**Danio rerio elavl3 ELAV-like protein**

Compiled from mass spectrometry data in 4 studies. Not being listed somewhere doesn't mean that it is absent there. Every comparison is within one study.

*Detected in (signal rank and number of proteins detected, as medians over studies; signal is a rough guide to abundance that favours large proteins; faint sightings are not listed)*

* embryo	#450 of 4600 (2 studies, 290 to 610)
* larva	#740 of 1300 (1 study)
* larval trunk	#1900 of 5700 (1 study)